## RNA-binding (RRM/RBD/RNP motifs) family protein (At2g18510) in Arabidopsis thaliana

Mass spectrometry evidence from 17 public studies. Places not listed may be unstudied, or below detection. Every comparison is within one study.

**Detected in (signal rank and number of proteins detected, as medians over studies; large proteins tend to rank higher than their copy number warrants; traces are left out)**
cultured cells [no. 1700 of 4700 (2 studies, 1600 to 1800)]
cell suspension culture [no. 2400 of 4800 (1 study)]
root [no. 3900 of 7600 (3 studies, 2700 to 4000)]
whole plant [no. 3500 of 5600 (2 studies, 3000 to 4000)]
seedling [no. 3700 of 6100 (3 studies, 1400 to 4000)]

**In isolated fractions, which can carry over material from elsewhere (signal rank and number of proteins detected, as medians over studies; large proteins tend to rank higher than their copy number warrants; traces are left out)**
root, plasma membrane [no. 1200 of 4800 (1 study)]

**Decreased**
pNHP2 line vs wild type, in leaves of 28-day-old Arabidopsis thaliana plants: quantified only in Wild type (n=3)
carbon starvation vs control with carbon, in Arabidopsis thaliana Col-0 plants: 8.8-fold (n=4)
nitrogen starvation vs control with nitrogen, in Arabidopsis thaliana Col-0 plants: 2.3-fold (n=4)
carbon starvation vs control with carbon, in atg5 knockout, in Arabidopsis thaliana plants: 8.1-fold (n=4)
nitrogen starvation vs control with nitrogen, in atg5 knockout, in Arabidopsis thaliana plants: 2.6-fold (n=4); this study has 4 more such comparisons

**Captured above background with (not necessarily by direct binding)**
GBPL3-TurboID-3HA pull-down vs wild-type control pull-down, in streptavidin pull-downs from biotin-treated 7-day-old Arabidopsis thaliana seedlings: quantified only in GBPL3 bait (n=2)
AtGRP7 RNA bait pull-down vs empty beads, in AtGRP7 RNA-bait pull-downs from nuclear protein extract of Arabidopsis thaliana seedlings vs empty-bead pull-downs from nuclear protein extract of Arabidopsis thaliana seedlings: 8.3-fold (n=4)
SR45-TurboID vs TurboID-YFP control, in streptavidin pull-downs from 10-day-old Arabidopsis thaliana seedlings: 3.9-fold (n=3)
ACINUS-VENUS-TurboID pull-down vs YFP-TurboID control pull-down, in anti-GFP pull-downs from nucleus-enriched extracts of 10-day-old Arabidopsis thaliana seedlings: quantified only in ACINUS bait (n=3)